Large ribosomal subunit protein mL43 (Mrpl43) in Mus musculus

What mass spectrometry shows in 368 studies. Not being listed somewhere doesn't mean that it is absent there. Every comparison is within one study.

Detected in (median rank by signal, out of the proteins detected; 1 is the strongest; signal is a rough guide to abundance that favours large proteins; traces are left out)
* intestinal crypts — rank 200 of 4100 (1 study)
* spinal cord stem cell cultures — rank 940 of 7700 (1 study)
* cecal submucosal edema — rank 570 of 2100 (1 study)
* C2C12 myotubes — rank 1100 of 5300 (2 studies, 520 to 1700)
* hepatocytes — rank 1200 of 5300 (4 studies, 580 to 3600)
* pancreatic cancer cells — rank 1400 of 7100 (1 study)
* J774A.1 cells — rank 1400 of 5900 (1 study)
* marginal zone B cells — rank 1300 of 4900 (1 study)
* splenic marginal zone B cells — rank 1300 of 4900 (1 study)
* kidney tubules — rank 1500 of 6100 (2 studies, 1300 to 1700)
* Hepa 1-6 cells — rank 1500 of 6100 (2 studies, 1300 to 1700)
* pancreatic cancer organoids — rank 1400 of 5100 (1 study)
* mIMCD-3 cells — rank 1400 of 5100 (2 studies, 1000 to 1700)
* cardiomyocytes — rank 1500 of 5800 (2 studies, 1400 to 1700)
* intestinal epithelial cells — rank 1700 of 7300 (1 study)
* hematopoietic progenitor cells — rank 1700 of 6600 (1 study)
* mixed forebrain culture — rank 1200 of 3300 (1 study)
* left ventricle — rank 1500 of 4900 (4 studies, 1200 to 1900)
* right ventricle — rank 1500 of 4900 (3 studies, 1200 to 1700)
* BMA3.1A7 cells — rank 1600 of 5500 (1 study)
* immortalized bone marrow-derived macrophages — rank 1400 of 4300 (4 studies, 1300 to 2100)
* intestine — rank 1900 of 7600 (3 studies, 1500 to 2500)
* RAW264.7 cells — rank 1600 of 5300 (3 studies, 1100 to 2300)
* intestinal organoids — rank 1500 of 4600 (3 studies, 890 to 1600)
* brown adipose tissue — rank 1600 of 4700 (7 studies, 1200 to 1800)
* left atrium — rank 1700 of 5300 (2 studies, 1400 to 2000)
* skeletal muscle fibers — rank 1000 of 1800 (1 study)
* heart — rank 1600 of 4300 (24 studies, middle half 1300 to 1900)
* Hoxb8 progenitor cells — rank 1700 of 4800 (1 study)
* cardiac outflow tract — rank 2000 of 6200 (1 study)
* glomerulus — rank 2000 of 6300 (3 studies, 1600 to 2400)
* primary hepatocytes — rank 1700 of 4900 (2 studies, 690 to 2800)
* hepatoma cells — rank 2300 of 8600 (1 study)
* right atrium — rank 1900 of 5500 (2 studies, 1400 to 2400)
* heart infarct border zone — rank 1400 of 2900 (1 study)
* MEF cells — rank 1800 of 5100 (1 study)
* blastocyst — rank 1900 of 5200 (2 studies, 1600 to 2200)
* kidney medullary cells — rank 1700 of 4200 (1 study)
* Hoxb8-FL cells — rank 1400 of 2600 (1 study)
* heart left ventricle — rank 1600 of 3500 (2 studies, 1500 to 1800)
* colon epithelium (Mus musculus with Citrobacter rodentium) — rank 2200 of 6300 (1 study)
* muscle-tendon junction — rank 1600 of 3400 (1 study)
* distal colon — rank 2200 of 6000 (1 study)
* ileum — rank 2200 of 6100 (1 study)
* large intestine — rank 2400 of 7300 (1 study)
* bone marrow-derived macrophages — rank 2200 of 6200 (5 studies, 1800 to 4000)
* skeletal muscle — rank 1700 of 3800 (7 studies, 1500 to 2800)
* Y1 cells — rank 1700 of 3400 (1 study)
* proximal colon — rank 2200 of 5900 (1 study)
* Purkinje cells — rank 1500 of 2600 (1 study)
* embryonic stem cells — rank 2200 of 5200 (20 studies, middle half 1800 to 2900)
* kidney — rank 2200 of 5500 (18 studies, middle half 1700 to 2800)
* neuroblastoma tumor — rank 2800 of 8200 (2 studies)
* jejunum — rank 2300 of 5400 (3 studies, 1600 to 2300)
* Neuro-2a cells — rank 2600 of 6900 (3 studies, 2000 to 2700)
* Th17 cells — rank 2500 of 6000 (1 study)
* MIN6 cells — rank 2900 of 8300 (1 study)
* primary myoblasts — rank 2300 of 5000 (2 studies, 2200 to 2400)
* late 2-cell embryo — rank 2300 of 5200 (2 studies, 2200 to 2400)
* head — rank 2500 of 5800 (1 study)
* pancreatic epithelial cells — rank 2400 of 5400 (1 study)
* liver — rank 2400 of 5500 (55 studies, middle half 2100 to 3000)
* CD8+ T cells — rank 2600 of 6500 (10 studies, middle half 2000 to 2900)
* embryonic fibroblasts — rank 2700 of 6800 (11 studies, middle half 2000 to 3300)
* prostate — rank 1800 of 3100 (2 studies)
* BV-2 cells — rank 2600 of 6200 (3 studies, 1600 to 4000)
* GT1-7 cells — rank 2100 of 3700 (1 study)
* cultured microglia — rank 2800 of 7000 (1 study)
* NIH-3T3 cells — rank 2400 of 5000 (4 studies, 940 to 3900)
* colon (Mus musculus with Citrobacter rodentium) — rank 2300 of 4700 (1 study)
* immortalized macrophages — rank 2400 of 4900 (1 study)
* colon — rank 2900 of 7500 (5 studies, 2200 to 3600)
* cortical cultures — rank 2200 of 4200 (1 study)
* stomach — rank 3000 of 7700 (3 studies, 2400 to 3900)
* cerebellum — rank 2800 of 6600 (3 studies, 2600 to 3600)
* blood progenitor cells — rank 3100 of 8300 (1 study)
* neural stem cells — rank 2800 of 6500 (2 studies, 2600 to 2900)
* mast cells — rank 2800 of 6600 (1 study)
* small intestine epithelium — rank 2200 of 4200 (2 studies, 1800 to 2700)
* MII oocytes — rank 2500 of 5200 (2 studies, 2300 to 2700)
* microglia — rank 2800 of 6300 (5 studies, 1200 to 5700)
* macrophages — rank 2600 of 5500 (2 studies, 2400 to 2900)
* Th2 cells — rank 3000 of 7100 (1 study)
* gonadal adipose tissue — rank 2900 of 6400 (1 study)
* gastrocnemius muscle — rank 2300 of 4100 (3 studies, 1100 to 3400)
* subcutaneous adipose tissue — rank 3400 of 8700 (1 study)
* soleus muscle — rank 2500 of 4800 (5 studies, 1400 to 2700)
* prefrontal cortex — rank 2600 of 5100 (1 study)
* dorsal root ganglion — rank 3500 of 8800 (2 studies, 3300 to 3600)
* pluripotent stem cells — rank 3100 of 7000 (1 study)
* late 1-cell embryo — rank 2700 of 5200 (2 studies, 2600 to 2800)
* splenic red pulp macrophages — rank 3000 of 6400 (1 study)
* striatum — rank 3100 of 6500 (3 studies, 3100 to 4100)
* gastric epithelial cells — rank 2500 of 4400 (1 study)
* peritoneal exudate cells — rank 2700 of 4700 (1 study)
* T cells — rank 3200 of 6800 (2 studies, 3000 to 3400)
* fibroblasts — rank 3100 of 6400 (2 studies, 2900 to 3300)
* anterior presomitic mesoderm — rank 3400 of 7500 (1 study)
* muscle — rank 2300 of 3500 (1 study)
* gastruloids — rank 2800 of 5000 (1 study)
* CD4+ T cells — rank 3300 of 7100 (7 studies, 2400 to 4600)
* adipose tissue — rank 3200 of 6500 (1 study)
* lung adenocarcinoma cells — rank 3000 of 5500 (1 study)
* cortical neurons — rank 3100 of 6000 (5 studies, 2200 to 4500)
* hippocampal neurons — rank 3400 of 7300 (2 studies, 3000 to 3800)
* colon epithelial cells — rank 3100 of 5800 (4 studies, 1300 to 4700)
* LM3 cells — rank 3100 of 5800 (1 study)
* peritoneal mast cells — rank 2800 of 4700 (1 study)
* osteoclasts — rank 2400 of 3400 (1 study)
* embryo — rank 3000 of 5400 (2 studies, 2700 to 3300)
* spinal cord neural stem cells — rank 3000 of 5400 (1 study)
* small intestine — rank 3400 of 6900 (1 study)
* visceral adipose tissue — rank 3900 of 8700 (1 study)
* posterior presomitic mesoderm — rank 3600 of 7400 (1 study)
* thymus — rank 3700 of 7900 (2 studies, 3500 to 3900)
* embryonic cerebral cortex — rank 3300 of 6200 (2 studies, 3100 to 3400)
* lymph node T cells — rank 3500 of 7000 (1 study)
* N9 microglia — rank 3300 of 6300 (1 study)
* somites — rank 3700 of 7500 (1 study)
* astrocytes — rank 3500 of 6800 (2 studies, 2100 to 5000)
* cytotoxic T cells — rank 3500 of 6800 (3 studies, 3400 to 4600)
* spleen — rank 3900 of 8100 (7 studies, 2200 to 5200)
* dentate gyrus — rank 3000 of 4700 (1 study)
* femur — rank 3400 of 6200 (1 study)
* pelvis — rank 3400 of 6100 (1 study)
* embryo head — rank 3800 of 7400 (1 study)
* pancreatic islets — rank 3700 of 7200 (2 studies, 3600 to 3900)
* hippocampus — rank 3500 of 6300 (10 studies, middle half 3100 to 4000)
* blood myeloid cells — rank 3400 of 6000 (1 study)
* quadriceps muscle — rank 2900 of 4200 (2 studies, 2100 to 3600)
* brain — rank 3700 of 6800 (16 studies, middle half 3400 to 4200)
* activated B cells — rank 3900 of 7800 (2 studies, 2700 to 5100)
* NSC-34 cells — rank 3600 of 6300 (1 study)
* bEnd.3 cells — rank 3300 of 5300 (2 studies, 3200 to 3400)
* ovary — rank 4000 of 7900 (1 study)
* subcutaneous white adipose tissue — rank 3800 of 7100 (2 studies, 3000 to 4700)
* spleen B cells — rank 3500 of 5900 (2 studies, 3400 to 3600)
* cerebral cortex — rank 3800 of 6800 (5 studies, 2000 to 4400)
* IMG microglial cells — rank 4000 of 7700 (2 studies, 3600 to 4500)
* Ba/F3 cells — rank 3300 of 5300 (2 studies, 2800 to 3800)
* pancreas — rank 4000 of 7400 (2 studies, 3800 to 4100)
* activated splenocytes — rank 3300 of 5000 (1 study)
* kidney glomerulus — rank 4300 of 8800 (1 study)
* Paneth cells — rank 3200 of 4600 (1 study)
* LLC cells — rank 3500 of 5500 (1 study)
* primary neurons — rank 4600 of 9200 (1 study)
* gonadal white adipocytes — rank 4200 of 7600 (1 study)
* B cells — rank 3900 of 6800 (2 studies, 3700 to 4100)
* hypothalamus — rank 4000 of 7100 (3 studies, 4000 to 4500)
* bone marrow — rank 4200 of 7600 (2 studies, 4100 to 4300)
* forearm bone — rank 3900 of 6400 (1 study)
* B16 cells — rank 3600 of 5600 (1 study)
* small cell lung cancer cells — rank 3700 of 5700 (1 study)
* lung — rank 4100 of 7100 (4 studies, 2000 to 5900)
* AML cells — rank 3800 of 5600 (1 study)
* thalamus — rank 4800 of 8800 (1 study)
* retina — rank 4000 of 6100 (3 studies, 1800 to 4300)
* peritoneal macrophages — rank 4300 of 6800 (1 study)
* lung tumor — rank 3800 of 5500 (1 study)
* diaphragm — rank 4100 of 6100 (1 study)
* CGR8 cells — rank 4100 of 6000 (1 study)
* brain endothelial cells — rank 4500 of 7200 (1 study)
* B16-F10 cells — rank 4700 of 7400 (1 study)
* testis — rank 5500 of 8400 (3 studies, 3400 to 6200)
* glomeruli — rank 6300 of 9700 (1 study)

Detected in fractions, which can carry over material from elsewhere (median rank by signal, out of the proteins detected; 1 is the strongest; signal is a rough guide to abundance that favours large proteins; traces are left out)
* heart, membranes — rank 500 of 2700 (1 study)
* heart, mitochondria — rank 380 of 1300 (3 studies, 190 to 380)
* brown adipocytes, mitochondria — rank 620 of 3200 (1 study)
* mesothelial cells, membranes — rank 940 of 6000 (1 study)
* brown adipose tissue, mitochondria — rank 880 of 4300 (1 study)
* small intestinal epithelial cells, membranes — rank 1400 of 6400 (1 study)
* kidney, nuclear extract — rank 1500 of 7200 (1 study)
* liver, nuclear extract — rank 1800 of 6500 (1 study)
* embryonic stem cells, nucleus — rank 1900 of 6700 (1 study)
* bone marrow, membranes — rank 2300 of 8500 (1 study)

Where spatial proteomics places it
* mitochondrion — cortical neurons, primary neurons, liver, E14TG2a cells

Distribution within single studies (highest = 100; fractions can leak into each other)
* left ventricle 100, right ventricle 62, left atrium 44, right atrium 31
* kidney 100, spleen 36, lung 18
* blastocyst 100, morula 64, late 2-cell embryo 42, 8-cell embryo 42, down to late 1-cell embryo 36
* BV-2 cells 100, cultured microglia 34, microglia 26
* kidney 100, liver 87, brain 47
* heart 100, large intestine 47, liver 44, kidney 43, down to spleen 18
* dorsal spinal cord 100, dorsal root ganglion 19
* fractions of 4T1 cells: motile vesicles 100, blebbisomes 59, 2800 g pellet 13, small extracellular vesicles 8, down to large extracellular vesicles 4

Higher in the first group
* primary B cells from mouse lymph nodes | activated vs naive | 2.5x (n=3)
* CD19+ B cells sorted from lymph nodes of adult C57BL/6 mice | LPS and IL-4 (24 h) vs naive | 2.6x (n=3)
* B cells purified from lymph nodes of adult C57BL/6 mice | anti-CD40 + IL-4 (40 h) vs naive | 1.6x (n=3)
* B cells purified from lymph nodes of adult C57BL/6 mice | anti-IgM + anti-CD40 (40 h) vs naive | 1.7x (n=3)
* B cells purified from lymph nodes of adult C57BL/6 mice | anti-IgM + anti-CD40 + IL-4 (40 h) vs naive | 1.9x (n=3)
* primary CD4+ T cells from mice transduced with an empty vector | CD3/CD28 activation for 24 h vs non-stimulated, empty vector | 1.6x (n=4)
* primary CD4+ T cells from mice transduced with an empty vector | CD3/CD28 activation for 48 h vs non-stimulated, empty vector | 1.7x (n=4)
* CD8+ T cells from wild-type mice | CD3/CD28 stimulation for 48 h vs not stimulated, Foxk1 knockout | 1.8x (n=4)
* decellularized extracellular matrix of colon from mice | DSS colitis day 38 vs healthy | 1.9x (n=5)
* mouse embryonic fibroblasts and early iPSC colonies during reprogramming with Yamanaka factors | CYLD-deficient vs wild-type, day 3 of reprogramming | 2x (n=3)
* mouse embryonic fibroblasts and early iPSC colonies during reprogramming with Yamanaka factors | CYLD-deficient vs wild-type, day 4 of reprogramming | 1.9x (n=3)
* mouse embryonic fibroblasts and early iPSC colonies during reprogramming with Yamanaka factors | day 3 vs day 0 of reprogramming, wild-type | 2.2x (n=3)
* mouse embryonic fibroblasts and early iPSC colonies during reprogramming with Yamanaka factors | day 3 vs day 0 of reprogramming, CYLD-deficient | 2.1x (n=3)
* gastrocnemius muscle of young mice | voluntary wheel running vs sedentary, male mice at ZT4 | 1.7x (n=3)
* gastrocnemius muscle of adult male mice | COX10 knockout vs wild type | 2.2x (n=3)
* mouse embryonic stem cell-derived gastruloids | 96 h vs 0 h | 1.6x (n=3)
* mouse embryonic stem cell-derived gastruloids | 120 h vs 0 h | 2x (n=3)
* heart of young mice | cardiac-specific Cox10 knockout vs wild type | 1.4x (n=5)
* Percoll-purified mitochondria from hearts of mice | Lrpprc knockout vs control | 1.8x (n=3)
* Percoll-purified mitochondria from hearts of mice | Lrpprc knockout vs control at 7 weeks of age | 1.8x (n=4)
* liver of mice | liver-specific Lonp1 knockout vs wild type | 3.3x (n=3)
* liver of mice | long-acting glucagon analogue vs vehicle, chow diet | 2.6x (n=4)
* mouse NIH-3T3 fibroblasts | valinomycin with oleic acid vs valinomycin alone | quantified only in Valinomycin + oleic acid (n=3)
* subcutaneous white adipose tissue of male C57BL/6J mice | cold (5 °C) vs thermoneutral (30 °C), 3 weeks | 3.8x (n=5)
* white adipose tissue of mice | 5% protein vs 20% protein diet, both high-carbohydrate, wild type | 2.4x (n=4)

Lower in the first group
* primary B cells from mouse lymph nodes, activated in culture | rapamycin vs no rapamycin, both with anti-IgM + anti-CD40 + IL-4 | 2.4x (n=3)
* cytoplasmic fraction of bone marrow cells from INR leukemic mice co-cultured with bone marrow endothelial cells | Compound 27 Elovl1 inhibitor (5 days) vs vehicle | 1.7x (n=3)
* bone marrow-derived macrophages from mice | LPS (48 h) vs untreated, wild type | 4x (n=3)
* decellularized extracellular matrix of colon from mice | DSS colitis day 80 vs healthy | 2.7x (n=5)
* in vitro activated cytotoxic T lymphocytes from mouse, maintained in IL-2 | Usp30 knockout vs wild type, IL-2 maintained | 9.6x (n=4)
* in vitro activated cytotoxic T lymphocytes from mouse, maintained in IL-2 | Usp30 knockout vs wild type, both restimulated with anti-CD3 for 4.5 h plus cycloheximide | 5.6x (n=4)
* mouse embryonic fibroblasts | 1.5 mM IMT (48 h) vs untreated control | quantified only in control siRNA (n=4)
* mouse E14Tg2a embryonic stem cells | epiblast-like stem cells (72 h) vs 2iL ground state | 1.6x (n=3)
* mouse E14Tg2a embryonic stem cells | 2iL to serum/LIF for 3 days vs 2iL | 1.7x (n=3)
* ultrapure mitochondria isolated from hearts of 17-week-old mice | Ssbp1 knockout vs control | 1.3x (n=5)
* heart tissue of mice | heterozygous Chchd10 mutant knock-in vs wild type | 1.3x (n=4)
* Percoll-purified mitochondria from hearts of mice | Polrmt knockout vs control | 2.9x (n=9)
* Percoll-purified mitochondria from hearts of mice | Tfam knockout vs control | 2.2x (n=2)
* Percoll-purified mitochondria from hearts of mice | Twnk knockout vs control | 2.8x (n=3)
* left ventricular heart tissue of mice with cardiomyocyte-selective Rhot1/2 deletion or controls | cardiomyocyte Rhot1/2 knockout vs control, at 1 day of age | 1.3x (n=6)
* left ventricular heart tissue of mice with cardiomyocyte-selective Rhot1/2 deletion or controls | cardiomyocyte Rhot1/2 knockout vs control, at 4 weeks of age | 1.5x (n=6)
* neutrophils differentiated from mouse Hoxb8 cells for 4 days vs mouse Hoxb8 cell-derived progenitors, before differentiation | day 4 neutrophils vs day 0 progenitors, control cells | 3.5x (n=3)
* liver tissue of adult male C57BL/6N mice on a chow diet | IMT vs vehicle, both on a chow diet | 5.1x (n=3)
* liver tissue of adult male C57BL/6N mice on a high-fat diet | IMT vs vehicle, both on a high-fat diet | 5.3x (n=3)
* ultrapure mitochondria isolated from liver of adult male C57BL/6N mice on a chow diet | IMT vs vehicle, both on a chow diet | 6x (n=3)
* ultrapure mitochondria isolated from liver of adult male C57BL/6N mice on a high-fat diet | IMT vs vehicle, both on a high-fat diet | 6.5x (n=3)
* mouse NIH-3T3 fibroblasts | valinomycin vs vehicle | quantified only in DMSO control (n=3)
* RAW264.7-Dox-Cas9 mouse macrophage cells with Cas9 induced by doxycycline | LPS vs untreated, in ROSA control knockout cells | 1.6x (n=3)
* right ventricle of mice | Pkp2 conditional knockout vs control | 1.6x (n=5)
* skeletal muscle of C57BL/6N mice | CAG-TFAM overexpression vs control | 3.3x (n=4)
* subcutaneous white adipose tissue of adult male C57BL/6 mice | high-fat diet in low responders vs control diet | quantified only in control diet (n=5)

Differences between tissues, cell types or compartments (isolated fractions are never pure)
* extracellular vesicles from mouse 4T1 breast cancer cells | MoVes vs small EVs | 14x higher (n=3)
* extracellular vesicles from mouse 4T1 breast cancer cells | MoVes vs large EVs | 21x higher (n=3)
* Mus musculus | brain capillary fraction vs whole brain lysate | 1.6x higher (n=4)
* Mus musculus | dorsal spinal cord vs dorsal root ganglia | 5x higher (n=6)
* Mus musculus | kidney vs brain | 2.1x higher (n=2)
* Mus musculus nuclear extract | kidney vs liver, ZT7 | 1.6x higher (n=3)
* heart tissue of mice | left atrium vs left ventricle | 2.2x lower (n=3)
* hepatocytes sorted by CD73 and E-cadherin from mouse liver | lobule layer 8 vs lobule layer 1 | 2.6x lower (n=5)
* Mus musculus | liver vs brain | 1.8x higher (n=2)
* Mus musculus | lung vs kidney | 6.1x lower (n=3)
* Mus musculus nuclear extract | lung vs liver, ZT7 | 2.5x lower (n=3)
* Mus musculus nuclear extract | lung vs liver, ZT10 | 3.4x lower (n=3)
* heart tissue of mice | right atrium vs right ventricle | 1.8x lower (n=3)
* Mus musculus | epithelial cell-enriched fraction vs whole jejunum tissue | 1.5x higher (n=9)